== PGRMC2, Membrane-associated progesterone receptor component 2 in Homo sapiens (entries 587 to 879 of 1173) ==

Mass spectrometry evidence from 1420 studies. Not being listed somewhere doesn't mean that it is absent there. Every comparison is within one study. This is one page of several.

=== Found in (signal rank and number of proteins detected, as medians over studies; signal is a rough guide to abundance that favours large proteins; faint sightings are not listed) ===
- middle temporal gyrus	no. 1400 of 3200 (1 study)
- lymph node perfusate	no. 910 of 1500 (1 study)
- SW1710 cells	no. 1200 of 2500 (1 study)
- low-grade serous ovarian carcinoma cell lines	no. 1800 of 5500 (1 study)
- seminal vesicle	no. 1000 of 1800 (1 study)
- NCI-H2030 cells	no. 1800 of 5600 (2 studies, 1600 to 2000)
- proximal colon	no. 940 of 1600 (1 study)
- NUGC cells	no. 1100 of 2200 (1 study)
- ascending colon	no. 1100 of 2300 (1 study)
- SUP-T1 cells	no. 1200 of 2700 (2 studies, 740 to 1800)
- COR-L24 cells	no. 2200 of 8500 (1 study)
- monocyte-derived mature dendritic cells	no. 1500 of 3900 (1 study)
- nasal epithelium ALI culture	no. 1600 of 4300 (1 study)
- PL45 cells	no. 1200 of 2500 (1 study)
- memory T cells	no. 1800 of 5500 (1 study)
- blood neutrophils	no. 1500 of 4000 (7 studies, 1100 to 2300)
- pancreatic tumor stroma	no. 1100 of 1900 (1 study)
- HPNE cells	no. 1700 of 4900 (1 study)
- distal colon	no. 960 of 1600 (1 study)
- KMS-34 cells	no. 1700 of 4700 (1 study)
- naive B cells	no. 1400 of 3300 (2 studies, 1300 to 1500)
- transplanted colon organoids	no. 1700 of 4700 (1 study)
- induced neurons	no. 1900 of 5900 (5 studies, 710 to 3800)
- SK-N-BE(2) cells (Homo sapiens with Human alphaherpesvirus 3)	no. 1800 of 5600 (1 study)
- B cells	no. 1300 of 2900 (3 studies, 260 to 4100)
- T47D cells	no. 1500 of 3800 (7 studies, 420 to 3200)
- brainstem	no. 1600 of 4000 (1 study)
- CHP-212 cells	no. 1100 of 1900 (1 study)
- foreskin fibroblasts	no. 1300 of 3000 (3 studies, 590 to 1700)
- PLB-985 cells	no. 1900 of 5900 (1 study)
- Patu-T cells	no. 1300 of 2800 (1 study)
- kidney tubulointerstitium	no. 2000 of 6800 (1 study)
- cerebellum	no. 1500 of 3800 (3 studies, 560 to 1800)
- Caki-2 cells	no. 1400 of 3300 (1 study)
- semen	no. 1100 of 1800 (1 study)
- epidermis of skin equivalent	no. 1500 of 3700 (1 study)
- MDA-MB-231-LM2 cells	no. 1900 of 5600 (1 study)
- small airway	no. 1300 of 2600 (1 study)
- VCaP cells	no. 2000 of 6300 (2 studies, 1800 to 2100)
- T cells	no. 1600 of 3900 (6 studies, 1200 to 2200)
- imBMEP-A cells	no. 1500 of 3500 (1 study)
- HCT116 cells	no. 1900 of 5600 (30 studies, middle half 1400 to 2300)
- CA1 region of hippocampus	no. 1800 of 5300 (1 study)
- HEL cells	no. 1900 of 5500 (1 study)
- Hs 766T cells	no. 1300 of 2700 (1 study)
- endothelial cells	no. 1300 of 2700 (2 studies, 180 to 2400)
- dentate gyrus	no. 1800 of 4900 (1 study)
- PeTa cells	no. 1500 of 3700 (1 study)
- ovarian clear cell carcinoma cells	no. 2000 of 6100 (1 study)
- MUTZ-3 cells	no. 1600 of 4200 (1 study)
- monocyte-derived mature dendritic cells (Homo sapiens with Human alphaherpesvirus 2)	no. 1600 of 3900 (1 study)
- ACHN cells	no. 1500 of 3400 (1 study)
- 1321N1 cells	no. 2700 of 11000 (1 study)
- Kasumi-1 cells	no. 2000 of 5900 (1 study)
- SK-N-SH cells (Homo sapiens with West Nile virus)	no. 1400 of 3200 (1 study)
- pancreatic stroma	no. 1100 of 2000 (1 study)
- U1 cells (Homo sapiens with Human immunodeficiency virus 1)	no. 2100 of 6400 (1 study)
- HFF cells infected with parasites (Toxoplasma gondii with Homo sapiens)	no. 1600 of 4000 (1 study)
- RKO cells	no. 1900 of 5600 (8 studies, middle half 1700 to 3100)
- alveoli	no. 970 of 1400 (1 study)
- colorectal cancer organoids	no. 2100 of 6300 (2 studies, 1400 to 2700)
- left atrial appendage	no. 1200 of 2200 (1 study)
- HPB-ALL cells	no. 1500 of 3200 (1 study)
- ECRF24 cells	no. 1500 of 3300 (1 study)
- PL-21 cells	no. 2000 of 5700 (1 study)
- SCC61 cells	no. 1500 of 3300 (1 study)
- H1975 cells	no. 1400 of 3000 (1 study)
- SQ20B cells	no. 1500 of 3200 (1 study)
- activated CD4+ T cells	no. 1500 of 3400 (1 study)
- SK-N-SH cells (Homo sapiens with Japanese encephalitis virus)	no. 1500 of 3200 (1 study)
- K029A cells	no. 2100 of 6600 (1 study)
- sputum	no. 1200 of 2000 (1 study)
- Caki-1 cells	no. 1400 of 2800 (2 studies, 950 to 1800)
- MKN cells	no. 1200 of 2200 (1 study)
- WM239A cells	no. 2200 of 7200 (1 study)
- EOL-1 cells	no. 2000 of 5900 (1 study)
- monocyte-derived mature dendritic cells (Homo sapiens with Human alphaherpesvirus 1)	no. 1700 of 3900 (1 study)
- brain	no. 1800 of 4500 (4 studies, 880 to 2100)
- KG-1a cells	no. 2100 of 6000 (1 study)
- osteoblasts	no. 2300 of 7100 (1 study)
- mature monocyte-derived dendritic cells (Homo sapiens with human herpesvirus 1)	no. 1700 of 3800 (1 study)
- olfactory mucosa	no. 1600 of 3300 (1 study)
- honeycomb cyst airway	no. 1600 of 3500 (1 study)
- PEER cells	no. 1600 of 3400 (1 study)
- HUVEC-CS cells	no. 2100 of 5900 (1 study)
- SUIT-2.028 cells	no. 1100 of 1700 (1 study)
- ES-2 cells	no. 1900 of 4800 (1 study)
- fibroblasts (Homo sapiens with Murine respirovirus)	no. 2300 of 7300 (1 study)
- SiHa cells (Homo sapiens with Human papillomavirus type 16)	no. 1700 of 3900 (1 study)
- CFPAC-1 cells	no. 1300 of 2200 (2 studies, 1200 to 1400)
- CHME3 cells	no. 1700 of 3800 (1 study)
- hippocampus	no. 1800 of 4200 (3 studies, 1300 to 2300)
- colon cancer cells	no. 2200 of 6100 (1 study)
- MIA PaCa-2 cells	no. 2100 of 6100 (9 studies, middle half 1700 to 2600)
- testis	no. 1700 of 3900 (2 studies, 780 to 2600)
- Caco-2 cells (Homo sapiens with Severe acute respiratory syndrome coronavirus 2)	no. 2000 of 5100 (4 studies, 1600 to 3100)
- SK-N-SH cells	no. 1600 of 3300 (1 study)
- HEL92.1.7 cells	no. 2100 of 5800 (1 study)
- A375 cells	no. 2100 of 5900 (14 studies, middle half 1800 to 2600)
- VM-Cub-1 cells	no. 1400 of 2400 (1 study)
- frontal lobe	no. 1500 of 3000 (1 study)
- BT-474 cells	no. 2200 of 6100 (3 studies, 870 to 2400)
- CD3+ T cells	no. 1600 of 3100 (1 study)
- hippocampal graft (Homo sapiens with Mus musculus)	no. 2500 of 7600 (1 study)
- conventional CD4+ T cells	no. 1600 of 3000 (1 study)
- MCF7 and T47D cells	no. 2500 of 7400 (1 study)
- A1847 cells	no. 1900 of 4400 (1 study)
- MDA-MB-468 cells	no. 2300 of 6200 (4 studies, 1600 to 2700)
- U251 cells	no. 2100 of 5400 (3 studies, 990 to 2900)
- iPSC-derived neurons	no. 2400 of 6800 (6 studies, 1500 to 3700)
- GP2d cells	no. 2300 of 6200 (1 study)
- right atrium	no. 2100 of 5200 (2 studies, 1800 to 2400)
- Mono-Mac-6 cells	no. 2300 of 6000 (1 study)
- SD-1 cells	no. 2200 of 5700 (1 study)
- C-28/I2 cells	no. 1800 of 3800 (1 study)
- LN-229 cells	no. 1600 of 2900 (1 study)
- SK-N-SH cells (Homo sapiens with Severe acute respiratory syndrome coronavirus 2)	no. 2000 of 4600 (1 study)
- MD55A3 cells	no. 2600 of 7700 (1 study)
- H1944 cells	no. 1500 of 2700 (1 study)
- H1688 cells	no. 1400 of 2200 (1 study)
- iPSC-derived cardioids	no. 2000 of 4600 (1 study)
- stem cell-derived cerebral organoids	no. 2200 of 5600 (1 study)
- mature monocyte-derived dendritic cells (Homo sapiens with human herpesvirus 2)	no. 1800 of 3800 (1 study)
- MOLT-4 cells	no. 2200 of 5600 (2 studies, 1800 to 2600)
- A549 cells (Homo sapiens with Simian adenovirus Y25 with Severe acute respiratory syndrome coronavirus 2)	no. 2400 of 6400 (1 study)
- CD4+CCR6+ T cells	no. 2100 of 5000 (1 study)
- renal proximal tubular epithelial cells	no. 2600 of 7500 (1 study)
- temporal lobe	no. 1800 of 3800 (1 study)
- lymphoblastoid cells	no. 1800 of 3600 (2 studies, 1800 to 1900)
- MM6 cells	no. 2300 of 5900 (1 study)
- OCI-AML2 cells	no. 2400 of 6100 (1 study)
- adrenal medulla	no. 1500 of 2400 (1 study)
- LNCaP-abl cells	no. 1300 of 1900 (1 study)
- ALL-SIL cells	no. 1700 of 3300 (1 study)
- melanoma	no. 2600 of 7300 (3 studies, 510 to 2900)
- gingival crevicular fluid (Homo sapiens with microbial community)	no. 1500 of 2500 (1 study)
- UT-7 cells	no. 2400 of 5900 (1 study)
- HK-2 cells (Homo sapiens with Severe acute respiratory syndrome coronavirus 2)	no. 2000 of 4300 (1 study)
- cultured cancer cells	no. 2800 of 8300 (1 study)
- SKOV3-IP1 cells	no. 2500 of 6300 (1 study)
- anus	no. 1600 of 2600 (1 study)
- BT-20 cells	no. 2400 of 6000 (2 studies, 1600 to 3300)
- MDA-MB-435 cells	no. 1400 of 2000 (1 study)
- iPS cells	no. 1900 of 3800 (4 studies, 1100 to 2200)
- breast cell lines	no. 1500 of 2300 (1 study)
- regulatory T cells	no. 1700 of 3100 (1 study)
- acute myeloid leukemia cells	no. 2100 of 4300 (1 study)
- Ewing sarcoma xenograft tumors (Homo sapiens with Mus musculus)	no. 2400 of 5600 (1 study)
- cervical squamous cell carcinoma cells	no. 2500 of 6300 (1 study)
- SNU-C5 cells (Homo sapiens with Escherichia coli)	no. 3000 of 9100 (1 study)
- SNU-C5 cells	no. 2800 of 8000 (1 study)
- TEX cells	no. 2600 of 6800 (1 study)
- Expi293F cells	no. 1900 of 3400 (1 study)
- SUIT-2 cells	no. 1600 of 2500 (1 study)
- HFFF-TERT fibroblasts (Homo sapiens with human cytomegalovirus)	no. 2400 of 5800 (1 study)
- peripheral blood leukocytes	no. 2100 of 4100 (1 study)
- LM3 cells	no. 2300 of 5300 (1 study)
- iPSC-derived neuronal cells	no. 2800 of 7600 (1 study)
- medulla oblongata	no. 1800 of 2900 (1 study)
- CCRF-CEM cells	no. 2000 of 3600 (1 study)
- SK-MEL-239 cells	no. 2200 of 4700 (1 study)
- prefrontal cortex	no. 3000 of 8500 (1 study)
- MRC-5 cells	no. 2000 of 3500 (3 studies, 320 to 2500)
- JeKo-1 cells	no. 2500 of 5500 (1 study)
- BxPC-3 cells	no. 1600 of 2400 (1 study)
- RS4;11 cells	no. 2500 of 5800 (1 study)
- QBI-293 cells	no. 2800 of 7000 (1 study)
- neural stem cell spheroids	no. 1700 of 2600 (1 study)
- Ewing sarcoma cells	no. 2900 of 7300 (1 study)
- OCI-AML3 cells	no. 2400 of 5100 (2 studies, 1900 to 2800)
- MEL202 R625G-DEG cells	no. 3000 of 7900 (1 study)
- HCCLM3 cells	no. 2600 of 5800 (1 study)
- parietal cortex	no. 2000 of 3700 (1 study)
- embryoid bodies	no. 2900 of 7200 (1 study)
- HCC1937 cells	no. 2200 of 4100 (1 study)
- monocytes	no. 1800 of 3000 (3 studies, 1800 to 1900)
- U937 cells	no. 2600 of 6100 (4 studies, 1400 to 3000)
- frontal cortex	no. 2100 of 3900 (4 studies, 1600 to 2600)
- Hep3B2.1-7 cells	no. 2800 of 6600 (1 study)
- SKM-1 cells	no. 2700 of 6000 (1 study)
- WM-266-4 cells	no. 1700 of 2500 (1 study)
- left atrium	no. 2500 of 5300 (1 study)
- intermediate monocytes	no. 2200 of 4100 (1 study)
- MOLT-16 cells	no. 2000 of 3400 (1 study)
- SNU-423 cells	no. 2800 of 6600 (1 study)
- D283 Med cells	no. 3400 of 9600 (1 study)
- Flp-In 293 cells	no. 3000 of 7700 (1 study)
- urothelial cells	no. 3000 of 7500 (1 study)
- NALM-6 cells	no. 3200 of 8100 (1 study)
- NB4 cells	no. 2500 of 4900 (2 studies, 2400 to 2500)
- HFFF2 cells	no. 2900 of 6700 (1 study)
- Burkitt lymphoma tumor	no. 2500 of 4900 (1 study)
- 1BR3-hTERT cells	no. 3000 of 7400 (1 study)
- osteosarcoma cells	no. 3000 of 7100 (1 study)
- olfactory bulb	no. 2100 of 3300 (1 study)
- SW620 cells	no. 2900 of 6800 (3 studies, 2000 to 4800)
- motor cortex	no. 2000 of 3000 (1 study)
- monocytes (Homo sapiens with Zika virus)	no. 1900 of 2800 (1 study)
- P12-ICHIKAWA cells	no. 2100 of 3300 (1 study)
- urothelial cells (Homo sapiens with BK polyomavirus)	no. 3100 of 7500 (1 study)
- NBL-S cells	no. 2300 of 3900 (1 study)
- SW1990 cells	no. 3000 of 7000 (1 study)
- WPMY-1 cells	no. 2000 of 3100 (1 study)
- skin-derived mast cells	no. 2400 of 4100 (1 study)
- KG-1 cells	no. 2900 of 6000 (1 study)
- NCI-H838 cells	no. 2100 of 3100 (1 study)
- HFFF2 cells (Homo sapiens with Human betaherpesvirus 5)	no. 3100 of 6800 (1 study)
- OCI-AML5 cells	no. 2900 of 5900 (1 study)
- HSB-2 cells	no. 2200 of 3300 (1 study)
- renal proximal tubular epithelial cells (Homo sapiens with BK polyomavirus)	no. 3300 of 7500 (1 study)
- urothelial tumor cells	no. 2300 of 3700 (1 study)
- hematopoietic stem cells	no. 2300 of 3500 (1 study)
- SeAx cells	no. 2300 of 3500 (1 study)
- low-density neutrophils	no. 2200 of 3200 (1 study)
- KARPAS-45 cells	no. 2200 of 3400 (1 study)
- QH cells	no. 2300 of 3500 (1 study)
- endometrium	no. 2400 of 4000 (1 study)
- occipital cortex	no. 2400 of 3800 (1 study)
- AC16 cells (Homo sapiens with Severe acute respiratory syndrome coronavirus 2)	no. 2600 of 4400 (1 study)
- N/TERT keratinocytes	no. 2700 of 4700 (1 study)
- naive pluripotent stem cells	no. 2600 of 4300 (1 study)
- 143B cells	no. 2700 of 4500 (1 study)
- giant cell tumor of bone cells	no. 3400 of 7000 (1 study)
- LM2 cells	no. 3500 of 7400 (1 study)
- HPAC cells	no. 2700 of 4300 (2 studies, 1400 to 4000)
- SIG-M5 cells	no. 3100 of 5800 (1 study)
- SEM cells	no. 3800 of 8100 (1 study)
- tumor	no. 3400 of 6200 (1 study)
- SCC13 cells	no. 2900 of 4400 (1 study)
- HLE-B3 cells	no. 3000 of 4600 (1 study)
- luminal progenitor cells	no. 3500 of 5800 (1 study)
- HaCaT cells (Homo sapiens with Human alphaherpesvirus 1)	no. 3900 of 6600 (1 study)
- cultured breast cell line	no. 4200 of 6900 (1 study)
- AsPC-1 cells	no. 4100 of 6700 (1 study)
- TIG-3 cells	no. 4200 of 6700 (1 study)
- CD34+ hematopoietic stem/progenitor cells	no. 4700 of 7000 (1 study)
- T-ALL cells	no. 5100 of 7500 (1 study)
- RC-K8 cells	no. 5300 of 7800 (1 study)

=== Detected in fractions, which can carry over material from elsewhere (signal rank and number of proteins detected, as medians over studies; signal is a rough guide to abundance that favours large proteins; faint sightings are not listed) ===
- ARPE-19 cells, late endosomes	no. 46 of 2400 (1 study)
- NCI-H358 cells in decellularized lung scaffold, extracellular matrix extract (Homo sapiens with Rattus norvegicus)	no. 110 of 3000 (1 study)
- P493-6 cells, membranes	no. 110 of 2700 (1 study)
- SK-N-BE(2)-C cells, plasma membrane	no. 180 of 4900 (1 study)
- ARPE-19 cells, early endosomes	no. 130 of 2600 (1 study)
- neuroblastoma xenograft, plasma membrane	no. 180 of 4300 (1 study)
- SHEP21N cells, membranes	no. 160 of 3200 (1 study)
- SK-N-AS cells, plasma membrane	no. 220 of 4400 (1 study)
- HEK293T cells, REEP5-positive ER membrane vesicles	no. 200 of 3700 (1 study)
- NLF cells, plasma membrane	no. 230 of 4300 (1 study)
- glioblastoma cells, mitochondria-associated membranes	no. 310 of 7500 (1 study)
- IMR-5 cells, plasma membrane	no. 250 of 4500 (1 study)
- engineered vascular tissue, soluble extract	no. 350 of 8100 (1 study)
- adipocytes, extracellular vesicles	no. 120 of 920 (1 study)
- fibroblasts, mitochondria-enriched membranes	no. 230 of 3100 (1 study)
- NCCIT cells, membranes	no. 250 of 3400 (1 study)
- HEK293T cells, SEC61b-positive ER membrane vesicles	no. 180 of 1700 (1 study)
- A549 cells, early endosomes (Homo sapiens with Influenza A virus)	no. 390 of 7400 (1 study)
- NGP cells, plasma membrane	no. 340 of 5500 (1 study)
- A549 cells, late endosomes (Homo sapiens with Influenza A virus)	no. 390 of 7200 (1 study)
- SH-SY5Y cells, plasma membrane	no. 320 of 4600 (1 study)
- Huh7 cells, polysomes (Homo sapiens with Zika virus)	no. 150 of 960 (1 study)
- liver, microsomes	no. 300 of 3800 (1 study)
- Kelly cells, plasma membrane	no. 280 of 3400 (1 study)
- NCI-H358 tumoroids, extracellular matrix extract	no. 240 of 2500 (1 study)
- Huh7 cells, polysomes (Homo sapiens with Poliovirus)	no. 160 of 990 (1 study)
- umbilical vein endothelial cells, mitochondria (Homo sapiens with Acinetobacter baumannii)	no. 260 of 2600 (1 study)
- lung adenocarcinoma cell lines, membranes	no. 250 of 2200 (1 study)
- umbilical vein endothelial cells, mitochondria	no. 290 of 2900 (1 study)
- NBL-S cells, plasma membrane	no. 380 of 4800 (1 study)
- trophectoderm stem cells, nanovesicles	no. 250 of 2100 (1 study)
- Huh7 cells, polysomes	no. 180 of 990 (1 study)
- retinal pigment epithelium, mitochondria-enriched fraction	no. 360 of 4100 (1 study)
- induced pluripotent stem cells, mitochondria-enriched membranes	no. 330 of 3300 (1 study)
- N/TERT keratinocytes, cell surface	no. 310 of 2800 (1 study)
- kidney tubulointerstitium, cellular fraction	no. 260 of 2000 (1 study)
- myoblasts, membranes	no. 330 of 3000 (1 study)
- SH-SY5Y cells, extracellular neuromelanin-like granules	no. 260 of 1900 (1 study)
- Huh7 cells, polysomes (Homo sapiens with Dengue virus)	no. 180 of 880 (1 study)
- MRC-5 cells, membranes	no. 270 of 1800 (2 studies, 200 to 340)
- HEK293T cells, mitochondria	no. 340 of 2800 (2 studies, 320 to 350)
- iPSC-derived motor neurons, synaptosomes	no. 370 of 3300 (1 study)
- HUVEC, extracellular matrix deposit	no. 270 of 1700 (1 study)
- glomerulus, cellular fraction	no. 320 of 2300 (1 study)
- HEK293 cells, mitochondria	no. 480 of 5200 (4 studies, 130 to 770)
- retina, RIPA buffer extract	no. 460 of 4600 (1 study)
- adipocytes, mitochondria	no. 320 of 2000 (1 study)
- U2OS cells, mitochondria	no. 330 of 2100 (1 study)
- MDA-MB-231 cells, membranes	no. 480 of 4300 (1 study)
- fetal cortex cerebroids, insoluble extracellular matrix fraction	no. 370 of 2500 (1 study)
- THP-1 macrophages, lipid droplets	no. 300 of 1600 (1 study)
- IMR-90 cells, soluble fraction	no. 640 of 7100 (1 study)
- K562 cells, mitochondria insoluble fraction	no. 400 of 2700 (1 study)
- NB-EBC1 cells, plasma membrane	no. 560 of 5000 (1 study)
- brain white matter, myelin	no. 540 of 4600 (1 study)